lhgD L-2-hydroxyglutarate dehydrogenase in Escherichia coli

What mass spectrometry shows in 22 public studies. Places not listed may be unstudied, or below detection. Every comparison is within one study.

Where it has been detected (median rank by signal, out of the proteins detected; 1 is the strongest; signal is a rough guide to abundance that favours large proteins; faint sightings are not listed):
  biofilm; rank 500 of 1800 (1 study)
  cultured cells; rank 1000 of 2000 (18 studies, middle half 710 to 1300)
  cultured cells (Escherichia coli with Escherichia phage hildybeyeler); rank 1300 of 2400 (1 study)

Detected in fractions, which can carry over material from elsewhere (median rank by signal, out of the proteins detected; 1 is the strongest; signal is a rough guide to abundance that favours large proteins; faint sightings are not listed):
  cultured cells, membrane vesicles, gradient fraction 4; rank 220 of 2000 (1 study)
  cultured cells, membrane vesicles, gradient fraction 3; rank 210 of 1600 (1 study)
  cultured cells, membrane vesicles, gradient fraction 2; rank 150 of 760 (1 study)
  cultured cells, membrane vesicles, gradient fraction 5; rank 270 of 2000 (1 study)
  cultured cells, membrane vesicles, gradient fraction 6; rank 350 of 2000 (1 study)
  cultured cells, membranes; rank 410 of 2000 (1 study)
  cultured cells, membrane vesicles, gradient fraction 11; rank 430 of 1900 (1 study)
  cultured cells, membrane vesicles, gradient fraction 7; rank 460 of 2000 (1 study)

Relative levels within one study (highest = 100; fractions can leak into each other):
  fractions of cultured cells: membrane vesicles, gradient fraction 4 100, membrane vesicles, gradient fraction 3 92, membrane vesicles, gradient fraction 5 78, membrane vesicles, gradient fraction 2 72, down to membrane vesicles 28
  fractions of cultured cells: Tris/Triton X-100-soluble fraction 100, Tris/SDS-soluble fraction 9

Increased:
  Escherichia coli BW25113 cells grown in Mueller Hinton broth, stationary phase | tolC ybjP double deletion vs wild type, stationary phase | 2× (n=3)

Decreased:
  Escherichia coli K-12 cells growing in LB | 90 min outgrowth vs stationary phase (0 min) | 2.7× (n=2)
  Escherichia coli K-12 MG1655 cultures | lon E240K suppressor vs rnpA49 parent, both at 30 C | 2.2× (n=2)
  Escherichia coli K-12 MG1655 cultures | lon E240K suppressor vs rnpA49 parent, both at 40 C | 2.4× (n=2)
  Escherichia coli K-12 MG1655 cultures | 5x rnpA49 amplification vs rnpA49 parent, both at 30 C | 1.6× (n=2)
  Escherichia coli K-12 MG1655 cultures | 5x rnpA49 amplification vs rnpA49 parent, both at 40 C | 1.7× (n=2)

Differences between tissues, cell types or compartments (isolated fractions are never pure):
  Escherichia coli K-12 MG1655 cells grown in LB to early stationary phase | Tris/Triton X-100-soluble fraction vs Tris-soluble fraction | quantified only in Triton-soluble (n=3)